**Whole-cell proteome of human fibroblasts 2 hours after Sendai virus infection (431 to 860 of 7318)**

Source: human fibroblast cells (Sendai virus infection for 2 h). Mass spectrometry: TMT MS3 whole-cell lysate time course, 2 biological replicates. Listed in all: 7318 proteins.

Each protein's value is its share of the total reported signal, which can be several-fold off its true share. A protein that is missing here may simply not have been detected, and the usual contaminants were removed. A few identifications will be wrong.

431. PTK7 Inactive tyrosine-protein kinase 7  0.041%
432. UPF1 Regulator of nonsense transcripts 1  0.041%
433. CDC42BPB Serine/threonine-protein kinase MRCK beta  0.041%
434. EIF5A Eukaryotic translation initiation factor 5A-1  0.041%
435. KHSRP Far upstream element-binding protein 2  0.041%
436. RAI14 Ankycorbin  0.041%
437. RPL14 Large ribosomal subunit protein eL14  0.041%
438. SMARCA1 SWI/SNF-related matrix-associated actin-dependent regulator of chromatin subfamily A member 1  0.041%
439. NQO1 NAD(P)H dehydrogenase [quinone] 1  0.041%
440. HNRNPA3 Heterogeneous nuclear ribonucleoprotein A3  0.041%
441. USP14 Ubiquitin carboxyl-terminal hydrolase 14  0.041%
442. RECQL ATP-dependent DNA helicase Q1  0.041%
443. ASCC3 Activating signal cointegrator 1 complex subunit 3  0.041%
444. ATIC Bifunctional purine biosynthesis protein ATIC  0.041%
445. SEC24D Protein transport protein Sec24D  0.041%
446. HNRNPA1 Heterogeneous nuclear ribonucleoprotein A1  0.041%
447. ANLN Anillin  0.04%
448. SUPT16H FACT complex subunit SPT16  0.04%
449. SON Protein SON  0.04%
450. EEF1B2 Elongation factor 1-beta  0.04%
451. TNS1 Tensin-1  0.04%
452. ALCAM CD166 antigen  0.04%
453. COL5A1 Collagen alpha-1(V) chain  0.04%
454. ALDH1L2 Mitochondrial 10-formyltetrahydrofolate dehydrogenase  0.04%
455. FAM114A1 Protein NOXP20  0.04%
456. TOMM70 Mitochondrial import receptor subunit TOM70  0.039%
457. VDAC1 Non-selective voltage-gated ion channel VDAC1  0.039%
458. ABCF2 ATP-binding cassette sub-family F member 2  0.039%
459. FKBP9 Peptidyl-prolyl cis-trans isomerase FKBP9  0.039%
460. CNOT1 CCR4-NOT transcription complex subunit 1  0.039%
461. EIF2S1 Eukaryotic translation initiation factor 2 subunit 1  0.039%
462. EIF4A1 Eukaryotic initiation factor 4A-I  0.039%
463. ADRM1 Proteasomal ubiquitin receptor ADRM1  0.039%
464. MYO5A Unconventional myosin-Va  0.039%
465. EHD4 EH domain-containing protein 4  0.039%
466. RPL23A Large ribosomal subunit protein uL23  0.039%
467. MYO6 Unconventional myosin-VI  0.039%
468. RPS19 Small ribosomal subunit protein eS19  0.039%
469. RACK1 Small ribosomal subunit protein RACK1  0.039%
470. SLC25A24 Mitochondrial adenyl nucleotide antiporter SLC25A24  0.039%
471. LAMB1 Laminin subunit beta-1  0.039%
472. H3C1 Histone H3.1  0.039%
473. AP3B1 AP-3 complex subunit beta-1  0.039%
474. CCAR2 Cell cycle and apoptosis regulator protein 2  0.039%
475. MYBBP1A Myb-binding protein 1A  0.039%
476. DAB2 Disabled homolog 2  0.039%
477. LAMC1 Laminin subunit gamma-1  0.039%
478. NUP98 Nuclear pore complex protein Nup98-Nup96  0.039%
479. FHL1 Four and a half LIM domains protein 1  0.038%
480. HNRNPH1 Heterogeneous nuclear ribonucleoprotein H  0.038%
481. SHROOM3 Protein Shroom3  0.038%
482. RTCB RNA-splicing ligase RtcB homolog  0.038%
483. MARS1 Methionine--tRNA ligase, cytoplasmic  0.038%
484. RPL24 Large ribosomal subunit protein eL24  0.038%
485. HNRNPUL1 Heterogeneous nuclear ribonucleoprotein U-like protein 1  0.038%
486. LPP Lipoma-preferred partner  0.038%
487. MRC2 C-type mannose receptor 2  0.038%
488. ABCE1 ATP-binding cassette sub-family E member 1  0.038%
489. ACO1 Cytoplasmic aconitate hydratase  0.038%
490. LAMB2 Laminin subunit beta-2  0.038%
491. TFRC Transferrin receptor protein 1  0.038%
492. RPS24 Small ribosomal subunit protein eS24  0.038%
493. ACADVL Very long-chain specific acyl-CoA dehydrogenase, mitochondrial  0.038%
494. OLA1 Obg-like ATPase 1  0.038%
495. RAB3GAP2 Rab3 GTPase-activating protein non-catalytic subunit  0.038%
496. ALDH7A1 Alpha-aminoadipic semialdehyde dehydrogenase  0.038%
497. CAV1 Caveolin-1  0.038%
498. PDCD11 Protein RRP5 homolog  0.038%
499. PLIN3 Perilipin-3  0.038%
500. CSPG4 Chondroitin sulfate proteoglycan 4  0.038%
501. USP7 Ubiquitin carboxyl-terminal hydrolase 7  0.038%
502. HNRNPC Heterogeneous nuclear ribonucleoproteins C1/C2  0.038%
503. LIMCH1 LIM and calponin homology domains-containing protein 1  0.037%
504. PABPC1 Polyadenylate-binding protein 1  0.037%
505. QARS1 Glutamine--tRNA ligase  0.037%
506. PSMD11 26S proteasome non-ATPase regulatory subunit 11  0.037%
507. CDC37 Hsp90 co-chaperone Cdc37  0.037%
508. LMOD1 Leiomodin-1  0.037%
509. IDH1 Isocitrate dehydrogenase [NADP] cytoplasmic  0.037%
510. TOP2A DNA topoisomerase 2-alpha  0.037%
511. PARK7 Parkinson disease protein 7  0.037%
512. FAM120A Constitutive coactivator of PPAR-gamma-like protein 1  0.037%
513. LUZP1 Leucine zipper protein 1  0.037%
514. SRSF1 Serine/arginine-rich splicing factor 1  0.037%
515. GBF1 Golgi-specific brefeldin A-resistance guanine nucleotide exchange factor 1  0.037%
516. AKAP13 A-kinase anchor protein 13  0.037%
517. IMPDH2 Inosine-5'-monophosphate dehydrogenase 2  0.037%
518. WASHC2A WASH complex subunit 2A  0.037%
519. IKBIP Inhibitor of nuclear factor kappa-B kinase-interacting protein  0.037%
520. EIF3D Eukaryotic translation initiation factor 3 subunit D  0.037%
521. PSMD3 26S proteasome non-ATPase regulatory subunit 3  0.037%
522. VPS35 Vacuolar protein sorting-associated protein 35  0.037%
523. PHGDH D-3-phosphoglycerate dehydrogenase  0.037%
524. HEXB Beta-hexosaminidase subunit beta  0.037%
525. ALDH18A1 Delta-1-pyrroline-5-carboxylate synthase  0.037%
526. VPS13C Intermembrane lipid transfer protein VPS13C  0.037%
527. WARS1 Tryptophan--tRNA ligase, cytoplasmic  0.037%
528. SMARCA4 SWI/SNF-related matrix-associated actin-dependent regulator of chromatin subfamily A member 4  0.037%
529. ASPH Aspartyl/asparaginyl beta-hydroxylase  0.037%
530. GMPS GMP synthase [glutamine-hydrolyzing]  0.037%
531. DOCK7 Dedicator of cytokinesis protein 7  0.036%
532. PPP2R1A Serine/threonine-protein phosphatase 2A 65 kDa regulatory subunit A alpha isoform  0.036%
533. RDX Radixin  0.036%
534. TUFM Elongation factor Tu, mitochondrial  0.036%
535. EDC4 Enhancer of mRNA-decapping protein 4  0.036%
536. CTSB Cathepsin B  0.036%
537. TNS3 Tensin-3  0.036%
538. PCBP3 Poly(rC)-binding protein 3  0.036%
539. NSUN2 RNA cytosine C(5)-methyltransferase NSUN2  0.036%
540. HNRNPDL Heterogeneous nuclear ribonucleoprotein D-like  0.036%
541. UFL1 E3 UFM1-protein ligase 1  0.036%
542. CCN1 CCN family member 1  0.036%
543. EIF3E Eukaryotic translation initiation factor 3 subunit E  0.036%
544. HSPA2 Heat shock-related 70 kDa protein 2  0.036%
545. TXNRD1 Thioredoxin reductase 1, cytoplasmic  0.036%
546. ST13 Hsc70-interacting protein  0.036%
547. DES Desmin  0.036%
548. SEC61A1 Protein transport protein Sec61 subunit alpha isoform 1  0.036%
549. CEP170 Centrosomal protein of 170 kDa  0.036%
550. SUPT6H Transcription elongation factor SPT6  0.036%
551. YWHAH 14-3-3 protein eta  0.036%
552. VAPA Vesicle-associated membrane protein-associated protein A  0.036%
553. ZNF638 Zinc finger protein 638  0.035%
554. ARPC1B Actin-related protein 2/3 complex subunit 1B  0.035%
555. P3H1 Prolyl 3-hydroxylase 1  0.035%
556. OGDH 2-oxoglutarate dehydrogenase complex component E1  0.035%
557. STK10 Serine/threonine-protein kinase 10  0.035%
558. RPL7A Large ribosomal subunit protein eL8  0.035%
559. DOCK10 Dedicator of cytokinesis protein 10  0.035%
560. FYCO1 FYVE and coiled-coil domain-containing protein 1  0.035%
561. GPI Glucose-6-phosphate isomerase  0.035%
562. LDHB L-lactate dehydrogenase B chain  0.035%
563. COBLL1 Cordon-bleu protein-like 1  0.035%
564. XRN2 5'-3' exoribonuclease 2  0.035%
565. RPL18A Large ribosomal subunit protein eL20  0.035%
566. ACSL3 Fatty acid CoA ligase Acsl3  0.035%
567. PARP4 Protein mono-ADP-ribosyltransferase PARP4  0.035%
568. AKR1A1 Aldo-keto reductase family 1 member A1  0.035%
569. PSMC6 26S proteasome regulatory subunit 10B  0.035%
570. CBR1 Carbonyl reductase [NADPH] 1  0.035%
571. POLR2A DNA-directed RNA polymerase II subunit RPB1  0.035%
572. MSH6 DNA mismatch repair protein Msh6  0.035%
573. ATL3 Atlastin-3  0.035%
574. HK2 Hexokinase-2  0.035%
575. PGM1 Phosphoglucomutase-1  0.035%
576. MCM4 DNA replication licensing factor MCM4  0.035%
577. H1-3 Histone H1.3  0.034%
578. RAB7A Ras-related protein Rab-7a  0.034%
579. PSMC5 26S proteasome regulatory subunit 8  0.034%
580. FUBP3 Far upstream element-binding protein 3  0.034%
581. RPL21 Large ribosomal subunit protein eL21  0.034%
582. THRAP3 Thyroid hormone receptor-associated protein 3  0.034%
583. ARHGAP35 Rho GTPase-activating protein 35  0.034%
584. CD44 CD44 antigen  0.034%
585. KARS1 Lysine--tRNA ligase  0.034%
586. BAG3 BAG family molecular chaperone regulator 3  0.034%
587. IDE Insulin-degrading enzyme  0.034%
588. ABCF1 ATP-binding cassette sub-family F member 1  0.034%
589. DDX6 Probable ATP-dependent RNA helicase DDX6  0.034%
590. SRP72 Signal recognition particle subunit SRP72  0.034%
591. INF2 Inverted formin-2  0.034%
592. PGD 6-phosphogluconate dehydrogenase, decarboxylating  0.034%
593. CUL3 Cullin-3  0.034%
594. CENPF Centromere protein F  0.034%
595. COL5A2 Collagen alpha-2(V) chain  0.034%
596. MYL6B Myosin light chain 6B  0.034%
597. YWHAB 14-3-3 protein beta/alpha  0.033%
598. EPS8 Epidermal growth factor receptor kinase substrate 8  0.033%
599. NRDC Nardilysin  0.033%
600. RUVBL1 RuvB-like 1  0.033%
601. SKIC3 Superkiller complex protein 3  0.033%
602. GLOD4 Glyoxalase domain-containing protein 4  0.033%
603. YLPM1 YLP motif-containing protein 1  0.033%
604. SUPT5H Transcription elongation factor SPT5  0.033%
605. PLOD3 Multifunctional procollagen lysine hydroxylase and glycosyltransferase LH3  0.033%
606. HADHB Trifunctional enzyme subunit beta, mitochondrial  0.033%
607. FARSB Phenylalanine--tRNA ligase beta subunit  0.033%
608. DOCK1 Dedicator of cytokinesis protein 1  0.033%
609. IDH2 Isocitrate dehydrogenase [NADP], mitochondrial  0.033%
610. RBM25 RNA-binding protein 25  0.033%
611. PSMC1 26S proteasome regulatory subunit 4  0.033%
612. NCKAP1 Nck-associated protein 1  0.033%
613. DOCK5 Dedicator of cytokinesis protein 5  0.033%
614. USP47 Ubiquitin carboxyl-terminal hydrolase 47  0.033%
615. NCOR2 Nuclear receptor corepressor 2  0.033%
616. FKBP4 Peptidyl-prolyl cis-trans isomerase FKBP4  0.033%
617. RPA1 Replication protein A 70 kDa DNA-binding subunit  0.033%
618. RUVBL2 RuvB-like 2  0.033%
619. PHLDB1 Pleckstrin homology-like domain family B member 1  0.033%
620. EHBP1 EH domain-binding protein 1  0.033%
621. RPS16 Small ribosomal subunit protein uS9  0.033%
622. SWAP70 Switch-associated protein 70  0.032%
623. NBAS NBAS subunit of NRZ tethering complex  0.032%
624. USP5 Ubiquitin carboxyl-terminal hydrolase 5  0.032%
625. GLUD1 Glutamate dehydrogenase 1, mitochondrial  0.032%
626. IFI16 Gamma-interferon-inducible protein 16  0.032%
627. HERC4 Probable E3 ubiquitin-protein ligase HERC4  0.032%
628. SEPTIN11 Septin-11  0.032%
629. RPSA Small ribosomal subunit protein uS2  0.032%
630. CAP2 Adenylyl cyclase-associated protein 2  0.032%
631. UBE2N Ubiquitin-conjugating enzyme E2 N  0.032%
632. ALDH9A1 4-trimethylaminobutyraldehyde dehydrogenase  0.032%
633. PSMC4 26S proteasome regulatory subunit 6B  0.032%
634. AHCTF1 Protein ELYS  0.032%
635. UBA2 SUMO-activating enzyme subunit 2  0.032%
636. GART Trifunctional purine biosynthetic protein adenosine-3  0.032%
637. CUX1 Homeobox protein cut-like 1  0.032%
638. PCM1 Pericentriolar material 1 protein  0.032%
639. RPL34 Large ribosomal subunit protein eL34  0.032%
640. NOMO2 BOS complex subunit NOMO2  0.032%
641. PXDN Peroxidasin homolog  0.032%
642. SPECC1L Cytospin-A  0.032%
643. AP2M1 AP-2 complex subunit mu  0.032%
644. BZW1 eIF5-mimic protein 2  0.032%
645. HGS Hepatocyte growth factor-regulated tyrosine kinase substrate  0.032%
646. SAE1 SUMO-activating enzyme subunit 1  0.032%
647. DNM1L Dynamin-1-like protein  0.032%
648. NUP93 Nuclear pore complex protein Nup93  0.032%
649. SRP68 Signal recognition particle subunit SRP68  0.032%
650. EHD1 EH domain-containing protein 1  0.032%
651. PSMA5 Proteasome subunit alpha type-5  0.032%
652. RO60 RNA-binding protein RO60  0.032%
653. TXLNA Alpha-taxilin  0.032%
654. DIDO1 Death-inducer obliterator 1  0.032%
655. LTBP1 Latent-transforming growth factor beta-binding protein 1  0.032%
656. KIF4A Chromosome-associated kinesin KIF4A  0.032%
657. NUCB2 Nucleobindin-2  0.032%
658. PSMA6 Proteasome subunit alpha type-6  0.032%
659. GEMIN5 Gem-associated protein 5  0.032%
660. TMX3 Protein disulfide-isomerase TMX3  0.032%
661. H1-5 Histone H1.5  0.032%
662. HEATR1 HEAT repeat-containing protein 1  0.031%
663. DDX23 Probable ATP-dependent RNA helicase DDX23  0.031%
664. UBAP2L Ubiquitin-associated protein 2-like  0.031%
665. RAPH1 Ras-associated and pleckstrin homology domains-containing protein 1  0.031%
666. MTOR Serine/threonine-protein kinase mTOR  0.031%
667. EIF4A3 Eukaryotic initiation factor 4A-III  0.031%
668. SCFD1 Sec1 family domain-containing protein 1  0.031%
669. DHX29 ATP-dependent RNA helicase DHX29  0.031%
670. CCAR1 Cell division cycle and apoptosis regulator protein 1  0.031%
671. IGF2BP2 Insulin-like growth factor 2 mRNA-binding protein 2  0.031%
672. MYO1E Unconventional myosin-Ie  0.031%
673. GSTM2 Glutathione S-transferase Mu 2  0.031%
674. ARHGDIA Rho GDP-dissociation inhibitor 1  0.031%
675. WBP11 WW domain-binding protein 11  0.031%
676. EIF2A Eukaryotic translation initiation factor 2A  0.031%
677. FILIP1L Filamin A-interacting protein 1-like  0.031%
678. FNDC3A Fibronectin type-III domain-containing protein 3A  0.031%
679. SMARCC2 SWI/SNF complex subunit SMARCC2  0.031%
680. BIRC6 Dual E2 ubiquitin-conjugating enzyme/E3 ubiquitin-protein ligase BIRC6  0.031%
681. EIF2S3 Eukaryotic translation initiation factor 2 subunit 3  0.031%
682. CAPZB F-actin-capping protein subunit beta  0.031%
683. GLS Glutaminase kidney isoform, mitochondrial  0.031%
684. DBNL Drebrin-like protein  0.031%
685. CAPRIN1 Caprin-1  0.031%
686. SLC3A2 Amino acid transporter heavy chain SLC3A2  0.031%
687. CRYBG1 Beta/gamma crystallin domain-containing protein 1  0.031%
688. PREP Prolyl endopeptidase  0.031%
689. NUP214 Nuclear pore complex protein Nup214  0.031%
690. COLGALT1 Procollagen galactosyltransferase 1  0.031%
691. SAFB2 Scaffold attachment factor B2  0.031%
692. PNN Pinin  0.03%
693. CCT6A T-complex protein 1 subunit zeta  0.03%
694. XRN1 5'-3' exoribonuclease 1  0.03%
695. MCM6 DNA replication licensing factor MCM6  0.03%
696. HARS1 Histidine--tRNA ligase, cytoplasmic  0.03%
697. PAPSS2 Bifunctional 3'-phosphoadenosine 5'-phosphosulfate synthase 2  0.03%
698. GSTO1 Glutathione S-transferase omega-1  0.03%
699. KANK2 KN motif and ankyrin repeat domain-containing protein 2  0.03%
700. CIT Citron Rho-interacting kinase  0.03%
701. NARS1 Asparagine--tRNA ligase, cytoplasmic  0.03%
702. CS Citrate synthase, mitochondrial  0.03%
703. MTHFD1L Monofunctional C1-tetrahydrofolate synthase, mitochondrial  0.03%
704. SEC63 Translocation protein SEC63 homolog  0.03%
705. AHCY Adenosylhomocysteinase  0.03%
706. SCP2 Sterol carrier protein 2  0.03%
707. RNPEP Aminopeptidase B  0.03%
708. PLXNB2 Plexin-B2  0.03%
709. RPL7 Large ribosomal subunit protein uL30  0.03%
710. RRM1 Ribonucleoside-diphosphate reductase large subunit  0.03%
711. LRRC47 Leucine-rich repeat-containing protein 47  0.03%
712. TPM2 Tropomyosin beta chain  0.03%
713. PXN Paxillin  0.03%
714. LAP3 Cytosol aminopeptidase  0.03%
715. SCRN1 Secernin-1  0.03%
716. RPL23 Large ribosomal subunit protein uL14  0.03%
717. UBR5 E3 ubiquitin-protein ligase UBR5  0.03%
718. GCC2 GRIP and coiled-coil domain-containing protein 2  0.03%
719. DDX39B Spliceosome RNA helicase DDX39B  0.03%
720. ACOT7 Cytosolic acyl coenzyme A thioester hydrolase  0.03%
721. ERBIN Erbin  0.03%
722. PCBP2 Poly(rC)-binding protein 2  0.03%
723. HTATSF1 17S U2 SnRNP complex component HTATSF1  0.03%
724. WASHC5 WASH complex subunit 5  0.03%
725. PSAT1 Phosphoserine aminotransferase  0.03%
726. SMARCA5 SWI/SNF-related matrix-associated actin-dependent regulator of chromatin subfamily A member 5  0.03%
727. TRIP12 E3 ubiquitin-protein ligase TRIP12  0.03%
728. DNM2 Dynamin-2  0.03%
729. RPS6 Small ribosomal subunit protein eS6  0.03%
730. TXNDC5 Thioredoxin domain-containing protein 5  0.03%
731. CAPZA1 F-actin-capping protein subunit alpha-1  0.03%
732. YBX1 Y-box-binding protein 1  0.029%
733. SYNE3 Nesprin-3  0.029%
734. CYB5R3 NADH-cytochrome b5 reductase 3  0.029%
735. NCAPD2 Condensin complex subunit 1  0.029%
736. KNTC1 Kinetochore-associated protein 1  0.029%
737. HDGF Hepatoma-derived growth factor  0.029%
738. PTPN13 Tyrosine-protein phosphatase non-receptor type 13  0.029%
739. GOLGA2 Golgin subfamily A member 2  0.029%
740. ACSL4 Long-chain-fatty-acid--CoA ligase 4  0.029%
741. MICAL3 [F-actin]-monooxygenase MICAL3  0.029%
742. CTPS1 CTP synthase 1  0.029%
743. NUP133 Nuclear pore complex protein Nup133  0.029%
744. RSF1 Remodeling and spacing factor 1  0.029%
745. CAVIN3 Caveolae-associated protein 3  0.029%
746. HCFC1 Host cell factor 1  0.029%
747. AMPD2 AMP deaminase 2  0.029%
748. AKR1B1 Aldo-keto reductase family 1 member B1  0.029%
749. RPLP0P6 Putative ribosomal protein uL10-like  0.029%
750. NIPBL Nipped-B-like protein  0.029%
751. NOP2 28S rRNA (cytosine(4447)-C(5))-methyltransferase  0.029%
752. DDX42 ATP-dependent RNA helicase DDX42  0.029%
753. MCM5 DNA replication licensing factor MCM5  0.029%
754. PSME1 Proteasome activator complex subunit 1  0.029%
755. LMCD1 LIM and cysteine-rich domains protein 1  0.029%
756. SEC23IP SEC23-interacting protein  0.029%
757. ENAH Protein enabled homolog  0.029%
758. PSMD13 26S proteasome non-ATPase regulatory subunit 13  0.029%
759. GTPBP4 GTP-binding protein 4  0.029%
760. SYNM Synemin  0.029%
761. VAT1 Synaptic vesicle membrane protein VAT-1 homolog  0.029%
762. ERAP1 Endoplasmic reticulum aminopeptidase 1  0.029%
763. SH3KBP1 SH3 domain-containing kinase-binding protein 1  0.029%
764. CCN2 CCN family member 2  0.029%
765. IGF2BP3 Insulin-like growth factor 2 mRNA-binding protein 3  0.029%
766. STAT3 Signal transducer and activator of transcription 3  0.029%
767. MME Neprilysin  0.028%
768. FXR1 RNA-binding protein FXR1  0.028%
769. VASP Vasodilator-stimulated phosphoprotein  0.028%
770. AHSA1 Activator of 90 kDa heat shock protein ATPase homolog 1  0.028%
771. CMPK1 UMP-CMP kinase  0.028%
772. MTCL1 Microtubule cross-linking factor 1  0.028%
773. CORO1B Coronin-1B  0.028%
774. ARHGEF17 Rho guanine nucleotide exchange factor 17  0.028%
775. DCTN2 Dynactin subunit 2  0.028%
776. CDV3 Protein CDV3 homolog  0.028%
777. RPL6 Large ribosomal subunit protein eL6  0.028%
778. SART3 Spliceosome associated factor 3, U4/U6 recycling protein  0.028%
779. MAPRE1 Microtubule-associated protein RP/EB family member 1  0.028%
780. NUP205 Nuclear pore complex protein Nup205  0.028%
781. GOPC Golgi-associated PDZ and coiled-coil motif-containing protein  0.028%
782. RPS12 Small ribosomal subunit protein eS12  0.028%
783. PPP1R18 Phostensin  0.028%
784. TACC1 Transforming acidic coiled-coil-containing protein 1  0.028%
785. PBRM1 Protein polybromo-1  0.028%
786. PCBP1 Poly(rC)-binding protein 1  0.028%
787. AIFM1 Apoptosis-inducing factor 1, mitochondrial  0.028%
788. PDXDC1 Pyridoxal-dependent decarboxylase domain-containing protein 1  0.028%
789. TMPO Lamina-associated polypeptide 2, isoform alpha  0.028%
790. HP1BP3 Heterochromatin protein 1-binding protein 3  0.028%
791. RAP1GDS1 Rap1 GTPase-GDP dissociation stimulator 1  0.028%
792. TCERG1 Transcription elongation regulator 1  0.028%
793. PYGL Glycogen phosphorylase, liver form  0.028%
794. ATP6V1A V-type proton ATPase catalytic subunit A  0.028%
795. CAPN1 Calpain-1 catalytic subunit  0.028%
796. TIAL1 Nucleolysin TIAR  0.028%
797. MON2 Protein MON2 homolog  0.028%
798. RPL35A Large ribosomal subunit protein eL33  0.028%
799. SSRP1 FACT complex subunit SSRP1  0.028%
800. SNX9 Sorting nexin-9  0.028%
801. SARS1 Serine--tRNA ligase, cytoplasmic  0.028%
802. TMED10 Transmembrane emp24 domain-containing protein 10  0.028%
803. EIF4G3 Eukaryotic translation initiation factor 4 gamma 3  0.028%
804. PRRC2A Protein PRRC2A  0.028%
805. ANXA4 Annexin A4  0.028%
806. PGM3 Phosphoacetylglucosamine mutase  0.028%
807. CD2AP CD2-associated protein  0.028%
808. RAN GTP-binding nuclear protein Ran  0.028%
809. PUF60 Poly(U)-binding-splicing factor PUF60  0.028%
810. RPN2 Dolichyl-diphosphooligosaccharide--protein glycosyltransferase subunit 2  0.028%
811. LONP1 Lon protease homolog, mitochondrial  0.028%
812. UNC45A Protein unc-45 homolog A  0.028%
813. SPATS2L SPATS2-like protein  0.028%
814. RBMX RNA-binding motif protein, X chromosome  0.028%
815. CRYBG3 Very large A-kinase anchor protein  0.028%
816. AIMP1 Aminoacyl tRNA synthase complex-interacting multifunctional protein 1  0.028%
817. G3BP1 Ras GTPase-activating protein-binding protein 1  0.028%
818. MAGED2 Melanoma-associated antigen D2  0.028%
819. NIBAN2 Protein Niban 2  0.028%
820. UBTF Nucleolar transcription factor 1  0.028%
821. RPL30 Large ribosomal subunit protein eL30  0.027%
822. KIF15 Kinesin-like protein KIF15  0.027%
823. KHDRBS1 KH domain-containing, RNA-binding, signal transduction-associated protein 1  0.027%
824. SYMPK Symplekin  0.027%
825. RSU1 Ras suppressor protein 1  0.027%
826. SRPRA Signal recognition particle receptor subunit alpha  0.027%
827. MYCBP2 E3 ubiquitin-protein ligase MYCBP2  0.027%
828. PSIP1 PC4 and SFRS1-interacting protein  0.027%
829. GSTM3 Glutathione S-transferase Mu 3  0.027%
830. ERO1A ERO1-like protein alpha  0.027%
831. LTA4H Leukotriene A-4 hydrolase  0.027%
832. COPS4 COP9 signalosome complex subunit 4  0.027%
833. ACACA Acetyl-CoA carboxylase 1  0.027%
834. NOLC1 Nucleolar and coiled-body phosphoprotein 1  0.027%
835. OPTN Optineurin  0.027%
836. LRRC59 Leucine-rich repeat-containing protein 59  0.027%
837. GOLIM4 Golgi integral membrane protein 4  0.027%
838. SLTM SAFB-like transcription modulator  0.027%
839. PTMA Prothymosin alpha  0.027%
840. EPS15 Epidermal growth factor receptor substrate 15  0.027%
841. RPL17 Large ribosomal subunit protein uL22  0.027%
842. NCAPG Condensin complex subunit 3  0.027%
843. RSL1D1 Ribosomal L1 domain-containing protein 1  0.027%
844. SH3GL1 Endophilin-A2  0.027%
845. ANKFY1 Rabankyrin-5  0.027%
846. EXOC8 Exocyst complex component 8  0.027%
847. GIGYF2 GRB10-interacting GYF protein 2  0.027%
848. OPA1 Dynamin-like GTPase OPA1, mitochondrial  0.027%
849. CHMP4B Charged multivesicular body protein 4b  0.027%
850. FKBP15 FK506-binding protein 15  0.027%
851. SART1 U4/U6.U5 tri-snRNP-associated protein 1  0.027%
852. ATXN2L Ataxin-2-like protein  0.027%
853. PAFAH1B1 Platelet-activating factor acetylhydrolase IB subunit beta  0.027%
854. DPP3 Dipeptidyl peptidase 3  0.027%
855. XPNPEP1 Xaa-Pro aminopeptidase 1  0.027%
856. PTPN11 Tyrosine-protein phosphatase non-receptor type 11  0.027%
857. SUB1 Activated RNA polymerase II transcriptional coactivator p15  0.027%
858. PTMS Parathymosin  0.027%
859. ANXA11 Annexin A11  0.027%
860. RAB3GAP1 Rab3 GTPase-activating protein catalytic subunit  0.027%